## Mus musculus D17H6S56E-5 – DNA segment, Chr 17, human D6S56E 5

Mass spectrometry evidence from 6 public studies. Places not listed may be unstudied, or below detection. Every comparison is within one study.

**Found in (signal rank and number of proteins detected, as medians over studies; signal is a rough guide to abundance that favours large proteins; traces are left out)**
Ba/F3 cells	#2400 of 5700 (1 study)
embryonic fibroblasts	#4800 of 7700 (1 study)
blood progenitor cells	#5400 of 8300 (1 study)

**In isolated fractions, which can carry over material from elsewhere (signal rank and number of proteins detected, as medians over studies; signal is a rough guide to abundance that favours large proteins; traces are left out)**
pancreatic cancer cell lines, culture medium	#59 of 650 (1 study)

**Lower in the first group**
TLR9 ligand added vs none, in wild-type B cells stimulated with anti-IgM and anti-CD40, in splenic CD23+ B cells from mice, purified and stimulated in vitro: 2.1× (n=4)
TLR9 ligand added vs none, in Rock1 knockout B cells stimulated with anti-IgM and anti-CD40, in splenic CD23+ B cells from mice, purified and stimulated in vitro: 2.2× (n=4)
200 nM halofuginone (5 h) vs untreated, in eIF2α S/S cells, in mouse embryonic fibroblasts with wild-type eIF2α (S/S): 1.5× (n=2)
200 nM halofuginone (5 h) vs untreated, in eIF2α A/A cells, in mouse embryonic fibroblasts with non-phosphorylatable eIF2α (S51A, A/A): 1.4× (n=2)
Ndufs4 knockout vs non-targeting control, in allograft tumors of mouse melanoma cells grown in C57BL/6 mice: 1.6× (n=4)